## Escherichia coli pflB, Formate acetyltransferase 1

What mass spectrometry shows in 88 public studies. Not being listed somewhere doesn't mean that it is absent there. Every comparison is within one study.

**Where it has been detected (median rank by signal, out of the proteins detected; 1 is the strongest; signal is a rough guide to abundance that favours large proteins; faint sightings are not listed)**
cultured cells (Escherichia coli with Eggerthella lenta) — no. 5 of 1300 (1 study)
adhered cells — no. 9 of 1000 (1 study)
biofilm — no. 23 of 2100 (2 studies, 16 to 30)
cultured cells — no. 30 of 1600 (70 studies, middle half 12 to 85)
cultured cells (Escherichia coli with Escherichia phage hildybeyeler) — no. 66 of 2400 (1 study)
cultured cells (Escherichia coli with Escherichia virus T7) — no. 79 of 2700 (1 study)
cultured cells (Escherichia coli with Piromyces finnis) — no. 79 of 1600 (1 study)
biofilm (Proteus mirabilis with Escherichia coli) — no. 310 of 5300 (1 study)
biofilm (Proteus mirabilis with Escherichia coli with Enterococcus faecalis) — no. 370 of 5700 (1 study)
SNU-C5 cells (Homo sapiens with Escherichia coli) — no. 1200 of 9100 (1 study)

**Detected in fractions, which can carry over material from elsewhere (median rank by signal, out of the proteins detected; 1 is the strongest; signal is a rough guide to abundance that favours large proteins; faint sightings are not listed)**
cultured cells, Tris-soluble fraction — no. 4 of 830 (1 study)
culture medium (Escherichia phage lambda with Escherichia coli) — no. 13 of 1500 (1 study)
cultured cells, soluble fraction — no. 18 of 2100 (1 study)
cultured cells, inclusion bodies — no. 16 of 1100 (1 study)
colony biofilm, outer membrane and extracellular matrix — no. 18 of 610 (1 study)
cultured cells, insoluble fraction — no. 50 of 1900 (3 studies, 24 to 170)
cultured cells, soluble high molecular weight fraction — no. 53 of 1800 (1 study)
cultured cells, protein aggregates — no. 67 of 2400 (1 study)
cultured cells, OOPS interphase — no. 54 of 1100 (1 study)
cultured cells, extracellular vesicles — no. 47 of 750 (1 study)
cultured cells, membrane vesicles, gradient fraction 8 — no. 83 of 2000 (1 study)
cultured cells, membrane vesicles — no. 79 of 1500 (1 study)
cultured cells, membrane vesicles, gradient fraction 11 — no. 89 of 1900 (1 study)
cultured cells, membrane vesicles, gradient fraction 10 — no. 83 of 1100 (1 study)
cultured cells, membrane vesicles, gradient fraction 7 — no. 120 of 2000 (1 study)
cultured cells, ribosomes — no. 70 of 660 (1 study)
cultured cells, membranes — no. 110 of 1600 (2 studies, 78 to 150)
cultured cells, membrane vesicles, gradient fraction 2 — no. 88 of 760 (1 study)
cultured cells, membrane vesicles, gradient fraction 6 — no. 160 of 2000 (1 study)
cultured cells, Tris/Triton X-100-soluble fraction — no. 110 of 820 (1 study)
cultured cells, 30S ribosomal particles — no. 130 of 1000 (1 study)
cultured cells, 20S particles — no. 140 of 1100 (1 study)
cultured cells, membrane vesicles, gradient fraction 5 — no. 200 of 2000 (1 study)
cultured cells, membrane vesicles, gradient fraction 3 — no. 180 of 1600 (1 study)
cultured cells, membrane vesicles, gradient fraction 4 — no. 250 of 2000 (1 study)
cultured cells, Tris/SDS-soluble fraction — no. 180 of 650 (1 study)
cultured cells, 40S particles — no. 280 of 1000 (1 study)

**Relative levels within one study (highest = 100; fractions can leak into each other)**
fractions of cultured cells: membrane vesicles, gradient fraction 8 100, membrane vesicles 97, membrane vesicles, gradient fraction 11 91, membrane vesicles, gradient fraction 10 83, down to membrane vesicles, gradient fraction 4 55
fractions of cultured cells: Tris-soluble fraction 100, Tris/Triton X-100-soluble fraction 17, Tris/SDS-soluble fraction 6

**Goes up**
Escherichia coli cells | pta mutant vs wild type | 1.5× (n=3)
Escherichia coli K12 cells recovered from titanium discs after 24 h | nanopillar surface NW-850-5 vs smooth titanium control surface | 2.1× (n=3)
Escherichia coli K-12 DH5α cells grown in M9LB medium | early stationary phase vs exponential phase | 5× (n=3)
OOPS interphase (protein-RNA adducts) from UV-cross-linked Escherichia coli K-12 DH5α cells grown in M9LB medium | exponential phase vs lag phase | 1.7× (n=3)
OOPS interphase (protein-RNA adducts) from UV-cross-linked Escherichia coli K-12 DH5α cells grown in M9LB medium | early stationary phase vs exponential phase | 3.2× (n=3)
Escherichia coli K-12 MG1655 cultures | lon E240K suppressor vs rnpA49 parent, both at 40 C | 1.3× (n=2)
Escherichia coli BW25113 cells grown anaerobically in LB with nitrate | 2,2'-dipyridyl (iron chelation) vs no chelator, in tusA deletion | 1.5× (n=3)
human SNU-C5 colorectal cancer cells | EPEC-0 infection (2 h) vs uninfected | 8.9× (n=2)
human SNU-C5 colorectal cancer cells | EPEC-1 infection (2 h) vs uninfected | 41× (n=2)
human SNU-C5 colorectal cancer cells | EPEC-2 infection (2 h) vs uninfected | 40× (n=2)
human SNU-C5 colorectal cancer cells | EPEC-1 TirAA infection (2 h) vs uninfected | 56× (n=2)

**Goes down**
Escherichia coli K-12 MG1655 cells | L31 deletion vs wild type | 3.1× (n=3)
Escherichia coli BW25113 cultures carrying the pMW118 vector | CP4-57 prophage deletion vs wild type, both with pMW118 vector | 2.2× (n=3)
Escherichia coli BW25113 cultures carrying the pMW118 vector | ssrA deletion vs wild type, both with pMW118 vector | 1.7× (n=3)
Escherichia coli W3110 Δrha cells carrying a rhamnose-inducible expression vector, grown in LB | periplasmic hGH production (Hbp signal peptide) vs empty vector | 1.7× (n=3)
Escherichia coli clinical strain MS14384 cells | human serum vs RPMI medium, 2 h | 1.7× (n=6)
Escherichia coli clinical strain MS14387 cells | human serum vs RPMI medium, 2 h | 1.7× (n=6)
uropathogenic Escherichia coli CFT073 cells grown in MOPS glucose minimal medium | aerobic vs anaerobic growth, wild type | 3.6× (n=3)
Escherichia coli K-12 MG1655 cells grown in MOPS glucose minimal medium | aerobic vs anaerobic growth, wild type | 4.4× (n=3)
Escherichia coli K-12 cells growing in LB | 90 min outgrowth vs stationary phase (0 min) | 3.1× (n=2)
Escherichia coli K-12 MG1655 cells grown in Gutnick minimal medium and nitrogen-starved for 24 h | hfq deletion vs wild type | 3.2× (n=3)
Escherichia coli ATCC 25922 grown to early stationary phase in Mueller-Hinton broth | nitroxoline-resistant mutant M10 vs wild type | 2.4× (n=4)
Escherichia coli ATCC 25922 cultures in LB medium | recA deletion vs wild type, both treated with ciprofloxacin | 1.8× (n=6)
Escherichia coli clinical isolate FI14 cultures in LB medium | recA deletion vs wild type, both treated with ciprofloxacin | 2.1× (n=6)
formatotrophic engineered Escherichia coli strains carrying a mevalonate pathway plasmid, grown on formate and glucose | K4M-derived strains (cnFDH) vs K4e parent (psFDH), during mevalonate production | 2.1× (n=4)
engineered formatotrophic Escherichia coli K4 strains carrying the mevalonate pathway plasmid | K4M* strain vs K4e parental strain, during mevalonate production | 2× (n=4)
engineered formatotrophic Escherichia coli K4 strains carrying the mevalonate pathway plasmid | evolved K4Me1 vs K4e parental strain, during mevalonate production | 1.9× (n=4)
engineered formatotrophic Escherichia coli K4 strains carrying the mevalonate pathway plasmid | evolved K4Me2 vs K4e parental strain, during mevalonate production | 2.6× (n=4)
engineered formatotrophic Escherichia coli K4 strains | K4M* strain vs K4e parental strain | 2.6× (n=3); this study has 2 more such comparisons
soluble fraction of E. coli delta metC cells grown in minimal medium to stationary phase | Resc4 expression vs natural metC expression | 2× (n=3)

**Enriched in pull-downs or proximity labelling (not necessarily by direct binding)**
photoaffinity probe streptavidin pull-downs from Escherichia coli K-12 lysate | phosphohistidine analog probe pull-down vs methyl control probe pull-down | 4.8× (n=3)

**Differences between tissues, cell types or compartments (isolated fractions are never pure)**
Escherichia coli K-12 MG1655 cells grown in LB to early stationary phase | Tris/Triton X-100-soluble fraction vs Tris-soluble fraction | 3.9× lower (n=3)
Escherichia coli K-12 MG1655 cells grown in LB to early stationary phase | Tris/SDS-soluble fraction vs Tris-soluble fraction | 15× lower (n=3)
Escherichia coli cultured cells | outer membrane vesicles vs parent whole bacteria | 1.9× lower (n=3)